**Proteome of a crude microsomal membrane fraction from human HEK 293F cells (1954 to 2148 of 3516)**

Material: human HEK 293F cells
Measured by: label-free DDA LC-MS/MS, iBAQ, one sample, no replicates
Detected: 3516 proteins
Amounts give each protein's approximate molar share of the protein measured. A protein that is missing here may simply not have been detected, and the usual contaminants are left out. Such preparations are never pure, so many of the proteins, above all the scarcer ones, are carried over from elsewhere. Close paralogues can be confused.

Rank	Gene	Protein	Share (ppm)	Known location
1954	CUL3	Cullin-3	29	nucleus and Golgi
1955	NSUN4	5-cytosine rRNA methyltransferase NSUN4	29	mitochondrion
1956	SLC27A2	Long-chain fatty acid transport protein 2	29	endoplasmic reticulum and peroxisome
1957	CARS2	Probable cysteine--tRNA ligase, mitochondrial	29	mitochondrion
1958	EI24	Etoposide-induced protein 2.4 homolog	29	nucleus and cytoplasm
1959	PAIP1	Polyadenylate-binding protein-interacting protein 1	29	cytoplasm
1960	TXNDC17	Thioredoxin domain-containing protein 17	29	cytoplasm
1961	STX6	Syntaxin-6	29	Golgi and recycling endosome membrane
1962	SEC23B	Protein transport protein Sec23B	29	cytoplasmic vesicle and copii-coated vesicle membrane
1963	SLC38A2	Sodium-coupled neutral amino acid symporter 2	29	cell membrane
1964	YKT6	Synaptobrevin homolog YKT6	29	cytoplasm and cytosol
1965	TPMT	Thiopurine S-methyltransferase	29	cytoplasm
1966	AIDA	Axin interactor, dorsalization-associated protein	29	
1967	PDCL3	Phosducin-like protein 3	29	cytoplasm and perinuclear region
1968	GSK3B	Glycogen synthase kinase-3 beta	29	cytoplasm and nucleus
1969	NAPA	Alpha-soluble NSF attachment protein	29	cell membrane
1970	EXOC3	Exocyst complex component 3	29	cytoplasm and perinuclear region
1971	MCM6	DNA replication licensing factor MCM6	29	nucleus and chromosome
1972	SUGT1	Protein SGT1 homolog	29	cytoplasm and nucleus
1973	TOLLIP	Toll-interacting protein	28	cytoplasm and endosome
1974	MLST8	Target of rapamycin complex subunit LST8	28	lysosome and cytoplasm
1975	UXS1	UDP-glucuronic acid decarboxylase 1	28	Golgi
1976	PEX16	Peroxisomal membrane protein PEX16	28	peroxisome
1977	TFB1M	Dimethyladenosine transferase 1, mitochondrial	28	mitochondrion
1978	GDPD1	Lysophospholipase D GDPD1	28	cytoplasm and membrane
1979	PPP2R1B	Serine/threonine-protein phosphatase 2A 65 kDa regulatory subunit A beta isoform	28	
1980	NUDT19	Acyl-coenzyme A diphosphatase NUDT19	28	peroxisome
1981	PSMD7	26S proteasome non-ATPase regulatory subunit 7	28	
1982	ACTR1B	Beta-centractin	28	cytoplasm and cytoskeleton
1983	ATXN10	Ataxin-10	28	cytoplasm and perinuclear region
1984	BLMH	Bleomycin hydrolase	28	cytoplasm and cytoplasmic granule
1985	NT5DC3	5'-nucleotidase domain-containing protein 3	28	
1986	ZNF207	BUB3-interacting and GLEBS motif-containing protein ZNF207	28	nucleus and chromosome
1987	ADISSP	Adipose-secreted signaling protein	28	secreted
1988	MRE11	Double-strand break repair protein MRE11	28	nucleus and chromosome
1989	TMEM126B	Complex I assembly factor TMEM126B, mitochondrial	28	mitochondrion
1990	ADD1	Alpha-adducin	28	cytoplasm and cytoskeleton
1991	DBNL	Drebrin-like protein	28	cytoplasm and cytoskeleton
1992	PRELID1	PRELI domain-containing protein 1, mitochondrial	28	mitochondrion
1993	DNAJC7	DnaJ homolog subfamily C member 7	28	cytoplasm and nucleus
1994	LGALS3	Galectin-3	28	cytoplasm and nucleus
1995	YRDC	Threonylcarbamoyl-AMP synthase	28	cytoplasm and mitochondrion
1996	CCDC124	Coiled-coil domain-containing protein 124	28	cytoplasm and cytoskeleton
1997	QDPR	Dihydropteridine reductase	27	
1998	ALG6	Dolichyl pyrophosphate Man9GlcNAc2 alpha-1,3-glucosyltransferase	27	endoplasmic reticulum
1999	MAP1B	Microtubule-associated protein 1B	27	cytoplasm and cytoskeleton
2000	DIPK2A	Divergent protein kinase domain 2A	27	cytoplasmic vesicle and copi-coated vesicle
2001	PSMA6	Proteasome subunit alpha type-6	27	cytoplasm and nucleus
2002	SLC25A21	Mitochondrial 2-oxodicarboxylate carrier	27	mitochondrion
2003	ATP13A1	Endoplasmic reticulum transmembrane helix translocase	27	endoplasmic reticulum
2004	SLC17A5	Sialin	27	basolateral cell membrane and cytoplasmic vesicle
2005	PPP1R9B	Neurabin-2	27	cytoplasm and cytoskeleton
2006	PPIL1	Peptidyl-prolyl cis-trans isomerase-like 1	27	nucleus
2007	PSMA3	Proteasome subunit alpha type-3	27	cytoplasm and nucleus
2008	TALDO1	Transaldolase	27	nucleus and cytoplasm
2009	MINPP1	Multiple inositol polyphosphate phosphatase 1	27	endoplasmic reticulum and secreted
2010	GOLGA7	Golgin subfamily A member 7	27	Golgi
2011	PSMC6	26S proteasome regulatory subunit 10B	27	cytoplasm and nucleus
2012	TRMU	Mitochondrial tRNA-specific 2-thiouridylase 1	27	mitochondrion
2013	PIGG	GPI ethanolamine phosphate transferase 2, catalytic subunit	27	endoplasmic reticulum
2014	GDAP1	Ganglioside-induced differentiation-associated protein 1	27	mitochondrion and cytoplasm
2015	SEL1L	Protein sel-1 homolog 1	27	endoplasmic reticulum
2016	AK1	Adenylate kinase isoenzyme 1	27	cytoplasm
2017	RAB2B	Ras-related protein Rab-2B	27	cell membrane and endoplasmic reticulum
2018	LPCAT2	Lysophosphatidylcholine acyltransferase 2	26	endoplasmic reticulum and Golgi
2019	TNPO1	Transportin-1	26	cytoplasm and nucleus
2020	PPP3R1	Calcineurin subunit B type 1	26	cytoplasm and cytosol
2021	RHOT2	Mitochondrial Rho GTPase 2	26	mitochondrion
2022	PCSK6	Proprotein convertase subtilisin/kexin type 6	26	secreted and endoplasmic reticulum
2023	USP33	Ubiquitin carboxyl-terminal hydrolase 33	26	cytoplasm and perinuclear region
2024	NUP58	Nucleoporin p58/p45	26	nucleus and nuclear pore complex
2025	WASF2	Actin-binding protein WASF2	26	cytoplasm and cytoskeleton
2026	PTDSS2	Phosphatidylserine synthase 2	26	endoplasmic reticulum
2027	ISCA1	Iron-sulfur cluster assembly 1 homolog, mitochondrial	26	mitochondrion
2028	PSME2	Proteasome activator complex subunit 2	26	
2029	TRAPPC4	Trafficking protein particle complex subunit 4	26	postsynaptic cell membrane and Golgi
2030	MFF	Mitochondrial fission factor	26	mitochondrion and peroxisome
2031	MAT2A	S-adenosylmethionine synthase isoform type-2	26	
2032	SEC22A	Vesicle-trafficking protein SEC22a	26	endoplasmic reticulum
2033	ARPC3	Actin-related protein 2/3 complex subunit 3	26	cytoplasm and cytoskeleton
2034	TRA2A	Transformer-2 protein homolog alpha	26	nucleus
2035	RCC1L	RCC1-like G exchanging factor-like protein	26	mitochondrion
2036	CROT	Peroxisomal carnitine O-octanoyltransferase	26	peroxisome
2037	CBX5	Chromobox protein homolog 5	26	nucleus and chromosome
2038	GLB1L2	Beta-galactosidase-1-like protein 2	26	secreted
2039	STARD3NL	STARD3 N-terminal-like protein	26	late endosome membrane
2040	MCL1	Induced myeloid leukemia cell differentiation protein Mcl-1	26	membrane and cytoplasm
2041	TM9SF1	Transmembrane 9 superfamily member 1	25	lysosome and cytoplasmic vesicle
2042	NAA20	N-alpha-acetyltransferase 20	25	cytoplasm and nucleus
2043	TYMS	Thymidylate synthase	25	nucleus and cytoplasm
2044	COA7	Cytochrome c oxidase assembly factor 7	25	mitochondrion
2045	POGLUT2	Protein O-glucosyltransferase 2	25	endoplasmic reticulum
2046	OSGEPL1	tRNA N6-adenosine threonylcarbamoyltransferase, mitochondrial	25	mitochondrion
2047	USP39	Ubiquitin carboxyl-terminal hydrolase 39	25	nucleus
2048	COQ9	Ubiquinone biosynthesis protein COQ9, mitochondrial	25	mitochondrion
2049	UGT8	2-hydroxyacylsphingosine 1-beta-galactosyltransferase	25	membrane and endoplasmic reticulum
2050	ESD	S-formylglutathione hydrolase	25	cytoplasm and cytoplasmic vesicle
2051	DMAC2	Distal membrane-arm assembly complex protein 2	25	mitochondrion
2052	RAB11A	Ras-related protein Rab-11A	25	cell membrane and endosome membrane
2053	RAB29	Ras-related protein Rab-7L1	25	cell membrane and cytoplasm
2054	EIF4A2	Eukaryotic initiation factor 4A-II	25	
2055	PSMC2	26S proteasome regulatory subunit 7	25	cytoplasm
2056	APOL2	Apolipoprotein L2	25	cytoplasm
2057	DBI	Acyl-CoA-binding protein	24	endoplasmic reticulum and Golgi
2058	TAOK1	Serine/threonine-protein kinase TAO1	24	cytoplasm
2059	QPCTL	Glutaminyl-peptide cyclotransferase-like protein	24	Golgi
2060	DAG1	Dystroglycan 1	24	secreted and extracellular space
2061	RADX	RPA-related protein RADX	24	chromosome
2062	GSTM3	Glutathione S-transferase Mu 3	24	cytoplasm
2063	NT5C3A	Cytosolic 5'-nucleotidase 3A	24	cytoplasm and endoplasmic reticulum
2064	FKBP15	FK506-binding protein 15	24	cytoplasm and cell projection
2065	TACC1	Transforming acidic coiled-coil-containing protein 1	24	cytoplasm and nucleus
2066	STXBP1	Syntaxin-binding protein 1	24	cytoplasm and cytosol
2067	WLS	Protein wntless homolog	24	Golgi and cytoplasmic vesicle membrane
2068	PLA2G15	Lysosomal phospholipase A and acyltransferase	24	lysosome and secreted
2069	FRG1	Protein FRG1	24	nucleus and cajal body
2070	AARS1	Alanine--tRNA ligase, cytoplasmic	24	cytoplasm and nucleus
2071	USP5	Ubiquitin carboxyl-terminal hydrolase 5	24	cytoplasm and stress granule
2072	PUM1	Pumilio homolog 1	24	cytoplasm and p-body
2073	CHLSN	Protein cholesin	24	secreted
2074	SLC35E1	Solute carrier family 35 member E1	24	membrane
2075	MOB1B/MOB1A	MOB kinase activator 1B	24	cytoplasm and nucleus
2076	FARS2	Phenylalanine--tRNA ligase, mitochondrial	24	mitochondrion
2077	HSPH1	Heat shock protein 105 kDa	24	cytoplasm
2078	CDK11A/CDK11B	Cyclin-dependent kinase 11A	24	cytoplasm and nucleus
2079	ACOT7	Cytosolic acyl coenzyme A thioester hydrolase	24	cytoplasm and cytosol
2080	CNOT1	CCR4-NOT transcription complex subunit 1	24	cytoplasm and p-body
2081	TIAL1	Nucleolysin TIAR	24	nucleus and cytoplasm
2082	PIP4P1	Type 1 phosphatidylinositol 4,5-bisphosphate 4-phosphatase	24	late endosome membrane and lysosome
2083	TPD52L2	Tumor protein D54	24	
2084	PRPF39	Pre-mRNA-processing factor 39	24	nucleus
2085	TFG	Protein TFG	24	endoplasmic reticulum
2086	RAB11FIP1	Rab11 family-interacting protein 1	24	recycling endosome and cytoplasmic vesicle
2087	ADH5	Alcohol dehydrogenase class-3	24	cytoplasm
2088	DHRS1	Dehydrogenase/reductase SDR family member 1	24	endoplasmic reticulum
2089	CTSZ	Cathepsin Z	24	lysosome
2090	LPGAT1	Acyl-CoA:lysophosphatidylglycerol acyltransferase 1	24	endoplasmic reticulum
2091	LAPTM4A	Lysosomal-associated transmembrane protein 4A	24	endomembrane system
2092	MARS2	Methionine--tRNA ligase, mitochondrial	24	mitochondrion
2093	NDUFAF1	Complex I intermediate-associated protein 30, mitochondrial	24	mitochondrion
2094	SF3A2	Splicing factor 3A subunit 2	23	nucleus
2095	TMA16	Translation machinery-associated protein 16	23	nucleus
2096	DRG2	Developmentally-regulated GTP-binding protein 2	23	nucleus and cytoplasm
2097	DTNA/DTNB	Dystrobrevin alpha	23	cytoplasm and synapse
2098	PPID	Peptidyl-prolyl cis-trans isomerase D	23	cytoplasm and nucleus
2099	SEH1L	Nucleoporin SEH1	23	chromosome and centromere
2100	METTL9	Protein-L-histidine N-pros-methyltransferase	23	endoplasmic reticulum and mitochondrion
2101	QSOX2	Sulfhydryl oxidase 2	23	membrane and secreted
2102	TXLNG	Gamma-taxilin	23	nucleus and cytoplasm
2103	LYPLA2	Acyl-protein thioesterase 2	23	cytoplasm
2104	WDR73	Integrator complex assembly factor WDR73	23	cytoplasm and cytoskeleton
2105	BRIX1	Ribosome biogenesis protein BRX1 homolog	23	nucleus and nucleolus
2106	WASH6P/WASH4P	WAS protein family homolog 6	23	early endosome membrane and recycling endosome membrane
2107	PEX13	Peroxisomal membrane protein PEX13	23	peroxisome
2108	SEC24B	Protein transport protein Sec24B	23	cytoplasmic vesicle and copii-coated vesicle membrane
2109	THNSL1	Threonine synthase-like 1	23	
2110	BUD31	Protein BUD31 homolog	23	nucleus
2111	TARBP2	RISC-loading complex subunit TARBP2	23	cytoplasm and perinuclear region
2112	EPB41L5	Band 4.1-like protein 5	23	cytoplasm and cell junction
2113	AP2A2	AP-2 complex subunit alpha-2	23	cell membrane and membrane
2114	JAM3	Junctional adhesion molecule C	23	cell membrane and cell junction
2115	PGS1	CDP-diacylglycerol--glycerol-3-phosphate 3-phosphatidyltransferase, mitochondrial	23	mitochondrion
2116	ALG2	Alpha-1,3/1,6-mannosyltransferase ALG2	23	endoplasmic reticulum
2117	OXNAD1	Oxidoreductase NAD-binding domain-containing protein 1	23	
2118	ABHD11	sn-1-specific diacylglycerol lipase ABHD11	23	mitochondrion
2119	DPY19L1	Protein C-mannosyl-transferase DPY19L1	23	endoplasmic reticulum
2120	ECSIT	Evolutionarily conserved signaling intermediate in Toll pathway, mitochondrial	23	cytoplasm and nucleus
2121	DNAJC1	DnaJ homolog subfamily C member 1	23	endoplasmic reticulum and nucleus
2122	ADRM1	Proteasomal ubiquitin receptor ADRM1	23	cytoplasm and nucleus
2123	SOAT1	Sterol O-acyltransferase 1	23	endoplasmic reticulum
2124	SLC12A9	Solute carrier family 12 member 9	23	cell membrane and lysosome
2125	KIAA0319L	Dyslexia-associated protein KIAA0319-like protein	23	cytoplasmic granule membrane and Golgi
2126	HP1BP3	Heterochromatin protein 1-binding protein 3	22	nucleus and chromosome
2127	TUBA1A/TUBA3D/TUBA3C/…	Tubulin alpha-1A chain	22	cytoplasm and cytoskeleton
2128	PURB	Transcriptional regulator protein Pur-beta	22	nucleus
2129	KIF5B	Kinesin-1 heavy chain	22	cytoplasm and cytoskeleton
2130	OXSR1	Serine/threonine-protein kinase OSR1	22	cytoplasm
2131	POP4	Ribonuclease P protein subunit p29	22	nucleus and nucleolus
2132	TANC2	Protein TANC2	22	cell projection and dendritic spine
2133	PSMC4	26S proteasome regulatory subunit 6B	22	cytoplasm and nucleus
2134	MAN1A1	Mannosyl-oligosaccharide 1,2-alpha-mannosidase IA	22	Golgi
2135	SRRM2	Serine/arginine repetitive matrix protein 2	22	nucleus
2136	ADPRS	ADP-ribosylhydrolase ARH3	22	nucleus and cytoplasm
2137	SLC30A1	Proton-coupled zinc antiporter SLC30A1	22	cell membrane and basolateral cell membrane
2138	GLOD4	Glyoxalase domain-containing protein 4	22	mitochondrion
2139	SHMT1	Serine hydroxymethyltransferase, cytosolic	22	cytoplasm
2140	TRIM4	E3 ubiquitin-protein ligase TRIM4	22	cytoplasm
2141	CNOT7	CCR4-NOT transcription complex subunit 7	22	nucleus and cytoplasm
2142	SMC4	Structural maintenance of chromosomes protein 4	22	nucleus and cytoplasm
2143	ABAT	4-aminobutyrate aminotransferase, mitochondrial	22	mitochondrion
2144	S100A11	Protein S100-A11	22	cytoplasm and nucleus
2145	PBDC1	Protein PBDC1	22	
2146	FCGRT	IgG receptor FcRn large subunit p51	22	cell membrane and endosome membrane
2147	MIPEP	Mitochondrial intermediate peptidase	22	mitochondrion
2148	UBE2R2	Ubiquitin-conjugating enzyme E2 R2	22	